Title: Atg16l2 – Protein Atg16l2, Mus musculus

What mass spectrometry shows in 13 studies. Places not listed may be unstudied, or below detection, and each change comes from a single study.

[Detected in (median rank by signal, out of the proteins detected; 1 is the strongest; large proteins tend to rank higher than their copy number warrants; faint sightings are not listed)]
marginal zone B cells; #2000 of 4900 (1 study)
splenic marginal zone B cells; #2000 of 4900 (1 study)
blood myeloid cells; #2400 of 6000 (1 study)
B cells; #3900 of 7100 (2 studies, 3800 to 4000)
CD8+ T cells; #4300 of 6800 (2 studies, 3400 to 5300)
glomerulus; #4300 of 6300 (1 study)
mast cells; #4500 of 6600 (1 study)

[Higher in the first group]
in vitro activated cytotoxic T lymphocytes from mouse, maintained in IL-2; Usp30 knockout vs wild type, both restimulated with anti-CD3 for 4.5 h plus cycloheximide: 1.5-fold (n=4)

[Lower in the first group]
CD19+ B cells sorted from lymph nodes of adult C57BL/6 mice; LPS and IL-4 (24 h) vs naive: 2.1-fold (n=3)
splenic CD23+ B cells from mice, purified and stimulated in vitro; TLR9 ligand added vs none, in wild-type B cells stimulated with anti-IgM and anti-CD40: 1.7-fold (n=4)
splenic CD23+ B cells from mice, purified and stimulated in vitro; TLR9 ligand added vs none, in Rock1 knockout B cells stimulated with anti-IgM and anti-CD40: 1.7-fold (n=4)
B cells purified from lymph nodes of adult C57BL/6 mice; anti-CD40 (40 h) vs naive: 5-fold (n=3)
B cells purified from lymph nodes of adult C57BL/6 mice; anti-CD40 + IL-4 (40 h) vs naive: 13-fold (n=3)
B cells purified from lymph nodes of adult C57BL/6 mice; anti-IgM (40 h) vs naive: 5.9-fold (n=3)
B cells purified from lymph nodes of adult C57BL/6 mice; anti-IgM + anti-CD40 (40 h) vs naive: 7.3-fold (n=3); this study has 2 more such comparisons
membrane fraction of bone marrow cells from INR leukemic mice cultured ex vivo; methyl beta-cyclodextrin (24 h) vs vehicle: 1.7-fold (n=3)
mouse Hepa1-6 hepatoma cells; 6-AN/Cys@ZIF-8 (24 h) vs untreated: 1.6-fold (n=4)

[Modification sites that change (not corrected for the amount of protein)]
S282 phosphorylation (Q6KAU8): mouse Ba/F3 pro-B cells expressing JAK2; JAK2 V617F vs wild-type JAK2, both untreated: 2.5-fold lower (n=4)
S282 phosphorylation (Q6KAU8): mouse Ba/F3 cells expressing FLT3-ITD with the insertion in the juxtamembrane domain; quizartinib (24 h) vs untreated: 1.5-fold higher (n=4)